Akkermansia muciniphila Amuc_1946 Dihydrodipicolinate synthetase [B2UNP3]

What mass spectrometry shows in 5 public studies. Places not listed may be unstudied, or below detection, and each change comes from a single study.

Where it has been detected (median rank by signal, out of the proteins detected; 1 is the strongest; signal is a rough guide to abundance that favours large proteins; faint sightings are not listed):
  feces (Mus musculus with Bacteroides caecimuris with Akkermansia muciniphila) — #340 of 3900 (1 study)
  cultured cells — #180 of 710 (3 studies, 76 to 270)

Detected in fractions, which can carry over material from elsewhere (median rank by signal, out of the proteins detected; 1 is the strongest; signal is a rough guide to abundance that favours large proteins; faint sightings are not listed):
  cultured cells, EV-free supernatant — #180 of 1000 (1 study)

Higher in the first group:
  feces of gnotobiotic mice colonized with Bacteroides caecimuris | added Akkermansia muciniphila vs Bacteroides caecimuris alone, in control mice | quantified only in wild type, +Akkermansia (n=6)
  feces of gnotobiotic mice colonized with Bacteroides caecimuris | added Akkermansia muciniphila vs Bacteroides caecimuris alone, in Hsp60-deleted mice | quantified only in Hsp60 deletion, +Akkermansia (n=6)

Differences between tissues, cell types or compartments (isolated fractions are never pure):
  secreted fractions of Akkermansia muciniphila culture medium | extracellular vesicles vs EV-free supernatant | 140x lower (n=3)